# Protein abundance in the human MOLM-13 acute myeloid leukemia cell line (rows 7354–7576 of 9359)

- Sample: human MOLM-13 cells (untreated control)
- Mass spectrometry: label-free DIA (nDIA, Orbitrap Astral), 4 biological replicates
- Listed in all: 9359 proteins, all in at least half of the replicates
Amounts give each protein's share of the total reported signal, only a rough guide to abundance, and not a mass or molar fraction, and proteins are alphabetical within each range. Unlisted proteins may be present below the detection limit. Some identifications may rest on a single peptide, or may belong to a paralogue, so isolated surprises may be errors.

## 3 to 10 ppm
Beta-alanine-activating enzyme (AASDH) [Q4L235]; (Lyso)-N-acylphosphatidylethanolamine lipase (ABHD4) [Q8TB40]; Ankyrin repeat and BTB/POZ domain-containing protein 2 (ABTB2) [Q8N961]; AarF domain-containing protein kinase 1 (ADCK1) [Q86TW2]; Adenylate cyclase type 9 (ADCY9) [O60503]; Adhesion G protein-coupled receptor L1 (ADGRL1) [O94910]; AF4/FMR2 family member 3 (AFF3) [P51826]; DNA oxidative demethylase ALKBH2 (ALKBH2) [Q6NS38]; Ankyrin repeat domain-containing protein 12 (ANKRD12) [Q6UB98]; Ankyrin repeat domain-containing protein 16 (ANKRD16) [Q6P6B7]; Ankyrin repeat domain-containing protein 49 (ANKRD49) [Q8WVL7]; Ankyrin repeat domain-containing protein 50 (ANKRD50) [Q9ULJ7]; Amyloid-beta precursor protein (APP) [P05067]; Single-strand DNA endonuclease ASTE1 (ASTE1) [Q2TB18]; Alpha-tubulin N-acetyltransferase 1 (ATAT1) [Q5SQI0]; ATR-interacting protein (ATRIP) [Q8WXE1]; UDP-GlcNAc:betaGal beta-1,3-N-acetylglucosaminyltransferase 8 (B3GNT8) [Q7Z7M8]; Beta-1,4-galactosyltransferase 2 (B4GALT2) [O60909]; Beta-1,4-galactosyltransferase 3 (B4GALT3) [O60512]; Beta-1,4-glucuronyltransferase 1 (B4GAT1) [O43505]; BBSome complex member BBS2 (BBS2) [Q9BXC9]; Bcl-2-like protein 12 (BCL2L12) [Q9HB09].
BRD4-interacting chromatin-remodeling complex-associated protein (BICRA) [Q9NZM4]; Baculoviral IAP repeat-containing protein 5 (BIRC5) [O15392]; Tyrosine-protein kinase Blk (BLK) [P51451]; Bridge-like lipid transfer protein family member 1 (BLTP1) [Q2LD37]; BCL2/adenovirus E1B 19 kDa protein-interacting protein 3 (BNIP3) [Q12983]; Uncharacterized protein C6orf136 (C6orf136) [Q5SQH8]; Capping protein, Arp2/3 and myosin-I linker protein 2 (CARMIL2) [Q6F5E8]; Chromobox protein homolog 2 (CBX2) [Q14781]; Coiled-coil domain-containing protein 185 (CCDC185) [Q8N715]; Coiled-coil domain-containing protein 186 (CCDC186) [Q7Z3E2]; Complement component C1q receptor (CD93) [Q9NPY3]; Cell division cycle-associated protein 7 (CDCA7) [Q9BWT1]; Cell division cycle-associated 7-like protein (CDCA7L) [Q96GN5]; Cerebellar degeneration-related protein 2 (CDR2) [Q01850]; Centromere protein I (CENPI) [Q92674]; Centrosomal protein of 295 kDa (CEP295) [Q9C0D2]; Chromodomain-helicase-DNA-binding protein 6 (CHD6) [Q8TD26]; Dual specificity protein kinase CLK4 (CLK4) [Q9HAZ1]; Protein CLN8 (CLN8) [Q9UBY8]; CCR4-NOT transcription complex subunit 8 (CNOT8) [Q9UFF9]; Consortin (CNST) [Q6PJW8]; Centlein (CNTLN) [Q9NXG0].
DNA-directed RNA polymerase III subunit RPC9 (CRCP) [O75575]; Cytohesin-1 (CYTH1) [Q15438]; Disheveled-associated activator of morphogenesis 1 (DAAM1) [Q9Y4D1]; DDB1- and CUL4-associated factor 10 (DCAF10) [Q5QP82]; DDB1- and CUL4-associated factor 4 (DCAF4) [Q8WV16]; DENN domain-containing protein 2D (DENND2D) [Q9H6A0]; Dehydrogenase/reductase SDR family member 13 (DHRS13) [Q6UX07]; DnaJ homolog subfamily C member 15 (DNAJC15) [Q9Y5T4]; Glutamyl aminopeptidase (ENPEP) [Q07075]; Ectonucleoside triphosphate diphosphohydrolase 6 (ENTPD6) [O75354]; EPM2A-interacting protein 1 (EPM2AIP1) [Q7L775]; Epidermal growth factor receptor kinase substrate 8 (EPS8) [Q12929]; Protein C-ets-2 (ETS2) [P15036]; Exostosin-like 3 (EXTL3) [O43909]; Protein FAM117A (FAM117A) [Q9C073]; Constitutive coactivator of PPAR-gamma-like protein 2 (FAM120C) [Q9NX05]; Protein FAM3A (FAM3A) [P98173]; Tumor necrosis factor receptor superfamily member 6 (FAS) [P25445]; F-BAR and double SH3 domains protein 2 (FCHSD2) [O94868]; Flt3-interacting zinc finger protein 1 (FIZ1) [Q96SL8]; Ribitol 5-phosphate transferase FKRP (FKRP) [Q9H9S5]; GRB2-associated-binding protein 2 (GAB2) [Q9UQC2].
Non-lysosomal glucosylceramidase (GBA2) [Q9HCG7]; Guanine nucleotide-binding protein G(I)/G(S)/G(O) subunit gamma-7 (GNG7) [O60262]; Lysosomal cholesterol signaling protein (GPR155) [Q7Z3F1]; G-protein coupled receptor-associated sorting protein 2 (GPRASP2) [Q96D09]; G protein-coupled receptor kinase 3 (GRK3) [P35626]; Very-long-chain (3R)-3-hydroxyacyl-CoA dehydratase 1 (HACD1) [B0YJ81]; E3 ubiquitin-protein ligase HACE1 (HACE1) [Q8IYU2]; Small RNA 2'-O-methyltransferase (HENMT1) [Q5T8I9]; E3 ISG15--protein ligase HERC5 (HERC5) [Q9UII4]; Homeodomain-interacting protein kinase 1 (HIPK1) [Q86Z02]; Homeobox-containing protein 1 (HMBOX1) [Q6NT76]; Heme oxygenase 1 (HMOX1) [P09601]; Serpin-like protein HMSD (HMSD) [A8MTL9]; Homeobox protein HMX3 (HMX3) [A6NHT5]; Homeobox protein Hox-A11 (HOXA11) [P31270]; 11-beta-hydroxysteroid dehydrogenase 1 (HSD11B1) [P28845]; HSPB1-associated protein 1 (HSPBAP1) [Q96EW2]; Interferon-induced protein with tetratricopeptide repeats 2 (IFIT2) [P09913]; Intraflagellar transport protein 88 homolog (IFT88) [Q13099]; Integrin alpha-6 (ITGA6) [P23229]; E3 ubiquitin-protein ligase Jade-2 (JADE2) [Q9NQC1]; Bifunctional peptidase and (3S)-lysyl hydroxylase JMJD7 (JMJD7) [P0C870].
Katanin p60 ATPase-containing subunit A-like 1 (KATNAL1) [Q9BW62]; Kelch repeat and BTB domain-containing protein 6 (KBTBD6) [Q86V97]; BTB/POZ domain-containing protein KCTD20 (KCTD20) [Q7Z5Y7]; Lysine-specific demethylase 4C (KDM4C) [Q9H3R0]; Kelch domain-containing protein 2 (KLHDC2) [Q9Y2U9]; Kelch-like protein 12 (KLHL12) [Q53G59]; Kelch-like protein 42 (KLHL42) [Q9P2K6]; Kelch-like protein 7 (KLHL7) [Q8IXQ5]; KICSTOR complex protein kaptin (KPTN) [Q9Y664]; Purine nucleoside phosphorylase LACC1 (LACC1) [Q8IV20]; Phosphatidate phosphatase LPIN1 (LPIN1) [Q14693]; Leukocyte-specific transcript 1 protein (LST1) [O00453]; Mastermind-like protein 1 (MAML1) [Q92585]; Microtubule-associated protein 1 light chain 3 alpha (MAP1LC3A) [Q9H492]; N6-Methyl-AMP deaminase (MAPDA) [Q6DHV7]; Target of rapamycin complex 2 subunit MAPKAP1 (MAPKAP1) [Q9BPZ7]; DNA helicase MCM8 (MCM8) [Q9UJA3]; Myocyte-specific enhancer factor 2C (MEF2C) [Q06413]; Methionine aminopeptidase 1D, mitochondrial (METAP1D) [Q6UB28]; tRNA N(3)-cytidine methyltransferase METTL8, mitochondrial (METTL8) [Q9H825]; Major facilitator superfamily domain-containing protein 3 (MFSD3) [Q96ES6]; MLX-interacting protein (MLXIP) [Q9HAP2].
Matrix metalloproteinase-24 (MMP24) [Q9Y5R2]; Protein MMP24OS (MMP24OS) [A0A0U1RRL7]; MOB kinase activator 3B (MOB3B) [Q86TA1]; M-phase-specific PLK1-interacting protein (MPLKIP) [Q8TAP9]; Mdm2-binding protein (MTBP) [Q96DY7]; Mitochondrial fission regulator 1 (MTFR1) [Q15390]; Mitochondrial ubiquitin ligase activator of NFKB 1 (MUL1) [Q969V5]; Unconventional myosin-X (MYO10) [Q9HD67]; NEDD4-binding protein 2-like 1 (N4BP2L1) [Q5TBK1]; NEDD4 family-interacting protein 1 (NDFIP1) [Q9BT67]; Nectin-1 (NECTIN1) [Q15223]; Endonuclease 8-like 2 (NEIL2) [Q969S2]; Neuroepithelial cell-transforming gene 1 protein (NET1) [Q7Z628]; Neuralized-like protein 4 (NEURL4) [Q96JN8]; NF-kappa-B inhibitor delta (NFKBID) [Q8NI38]; NF-X1-type zinc finger protein NFXL1 (NFXL1) [Q6ZNB6]; NIPA-like protein 2 (NIPAL2) [Q9H841]; Nicotinamide riboside kinase 1 (NMRK1) [Q9NWW6]; Oxysterols receptor LXR-beta (NR1H2) [P55055]; Nuclear receptor subfamily 2 group C member 1 (NR2C1) [P13056]; Nuclear receptor subfamily 2 group F member 6 (NR2F6) [P10588]; Nuclear receptor-interacting protein 3 (NRIP3) [Q9NQ35].
Histone-lysine N-methyltransferase, H3 lysine-36 specific (NSD1) [Q96L73]; Uridine diphosphate glucose pyrophosphatase NUDT14 (NUDT14) [O95848]; Uridine diphosphate glucose pyrophosphatase NUDT22 (NUDT22) [Q9BRQ3]; Occludin (OCLN) [Q16625]; P2Y purinoceptor 2 (P2RY2) [P41231]; POZ-, AT hook-, and zinc finger-containing protein 1 (PATZ1) [Q9HBE1]; Programmed cell death protein 7 (PDCD7) [Q8N8D1]; 3-phosphoinositide-dependent protein kinase 1 (PDPK1) [O15530]; PHD finger protein 19 (PHF19) [Q5T6S3]; Serine/threonine-protein kinase N3 (PKN3) [Q6P5Z2]; Mitochondrial cardiolipin hydrolase (PLD6) [Q8N2A8]; Pleckstrin homology domain-containing family A member 3 (PLEKHA3) [Q9HB20]; DNA-directed RNA polymerase III subunit RPC7-like (POLR3GL) [Q9BT43]; Protein phosphatase 1 regulatory subunit 14C (PPP1R14C) [Q8TAE6]; Protein phosphatase 1 regulatory subunit 16A (PPP1R16A) [Q96I34]; Serine/threonine-protein phosphatase 2A regulatory subunit B'' subunit gamma (PPP2R3C) [Q969Q6]; PR domain-containing protein 11 (PRDM11) [Q9NQV5]; DNA-directed primase/polymerase protein (PRIMPOL) [Q96LW4]; Major prion protein (PRNP) [P04156]; Proline-rich protein 3 (PRR3) [P79522]; Proline-serine-threonine phosphatase-interacting protein 1 (PSTPIP1) [O43586]; Ras-related protein Rab-11A (RAB11A) [P62491].
Ras-related protein Rab-2B (RAB2B) [Q8WUD1]; DNA endonuclease RBBP8 (RBBP8) [Q99708]; RNA-binding motif, single-stranded-interacting protein 2 (RBMS2) [Q15434]; Retroelement silencing factor 1 (RESF1) [Q9HCM1]; RE1-silencing transcription factor (REST) [Q13127]; E3 ubiquitin-protein ligase RFWD3 (RFWD3) [Q6PCD5]; Rhomboid-related protein 4 (RHBDD1) [Q8TEB9]; E3 ubiquitin-protein ligase RNF13 (RNF13) [O43567]; E3 ubiquitin-protein ligase RNF19A (RNF19A) [Q9NV58]; E3 ubiquitin-protein ligase RNF26 (RNF26) [Q9BY78]; E3 ubiquitin-protein ligase RNF34 (RNF34) [Q969K3]; S phase cyclin A-associated protein in the endoplasmic reticulum (SCAPER) [Q9BY12]; Protein sel-1 homolog 3 (SEL1L3) [Q68CR1]; Semaphorin-4D (SEMA4D) [Q92854]; Ski oncogene (SKI) [P12755]; Src-like-adapter (SLA) [Q13239]; Solute carrier family 22 member 15 (SLC22A15) [Q8IZD6]; Mitochondrial adenyl nucleotide antiporter SLC25A25 (SLC25A25) [Q6KCM7]; Solute carrier family 25 member 33 (SLC25A33) [Q9BSK2]; Mitoferrin-1 (SLC25A37) [Q9NYZ2]; Solute carrier family 35 member F5 (SLC35F5) [Q8WV83]; Solute carrier organic anion transporter family member 4A1 (SLCO4A1) [Q96BD0].
Structural maintenance of chromosomes protein 1B (SMC1B) [Q8NDV3]; Smoothelin (SMTN) [P53814]; U11/U12 small nuclear ribonucleoprotein 48 kDa protein (SNRNP48) [Q6IEG0]; Small nuclear ribonucleoprotein-associated proteins B and B' (SNRPB) [P14678]; Transcription factor Sp2 (SP2) [Q02086]; Sterol regulatory element-binding protein 2 (SREBF2) [Q12772]; Protein SREK1IP1 (SREK1IP1) [Q8N9Q2]; Single-stranded DNA-binding protein 4 (SSBP4) [Q9BWG4]; Transcription factor SPT20 homolog (SUPT20H) [Q8NEM7]; Small vasohibin-binding protein (SVBP) [Q8N300]; TBC1 domain family member 25 (TBC1D25) [Q3MII6]; TBC1 domain family member 8 (TBC1D8) [O95759]; F-box-like/WD repeat-containing protein TBL1Y (TBL1Y) [Q9BQ87]; Transcription factor 19 (TCF19) [Q9Y242]; TCF3 fusion partner (TFPT) [P0C1Z6]; Homeobox protein TGIF1 (TGIF1) [Q15583]; Transmembrane protein 102 (TMEM102) [Q8N9M5]; Transmembrane protein 141 (TMEM141) [Q96I45]; Transmembrane protein 168 (TMEM168) [Q9H0V1]; TNF receptor-associated factor 1 (TRAF1) [Q13077]; E3 ubiquitin-protein ligase TRAF7 (TRAF7) [Q6Q0C0]; Translocating chain-associated membrane protein 2 (TRAM2) [Q15035].
t-SNARE domain-containing protein 1 (TSNARE1) [Q96NA8]; Pre-rRNA-processing protein TSR2 homolog (TSR2) [Q969E8]; Protein tweety homolog 3 (TTYH3) [Q9C0H2]; Ubiquitin domain-containing protein 2 (UBTD2) [Q8WUN7]; U6 snRNA phosphodiesterase 1 (USB1) [Q9BQ65]; Actin-binding protein WASF1 (WASF1) [Q92558]; GATOR2 complex protein WDR24 (WDR24) [Q96S15]; WD repeat domain-containing protein 83 (WDR83) [Q9BRX9]; Zinc finger and BTB domain-containing protein 21 (ZBTB21) [Q9ULJ3]; Zinc finger CCHC domain-containing protein 7 (ZCCHC7) [Q8N3Z6]; Palmitoyltransferase ZDHHC12 (ZDHHC12) [Q96GR4]; Zinc finger protein with KRAB and SCAN domains 1 (ZKSCAN1) [P17029]; Zinc finger protein with KRAB and SCAN domains 4 (ZKSCAN4) [Q969J2]; Zinc finger protein with KRAB and SCAN domains 8 (ZKSCAN8) [Q15776]; Zinc finger protein 114 (ZNF114) [Q8NC26]; Zinc finger protein 280D (ZNF280D) [Q6N043]; Zinc finger protein 362 (ZNF362) [Q5T0B9]; Zinc finger protein 385A (ZNF385A) [Q96PM9]; Zinc finger protein 440 (ZNF440) [Q8IYI8]; Zinc finger protein 526 (ZNF526) [Q8TF50]; Zinc finger protein 646 (ZNF646) [O15015]; Zinc finger protein 768 (ZNF768) [Q9H5H4].
Zinc finger HIT domain-containing protein 3 (ZNHIT3) [Q15649]; Zinc finger and SCAN domain-containing protein 26 (ZSCAN26) [Q16670]; Zinc finger SWIM domain-containing protein 7 (ZSWIM7) [Q19AV6].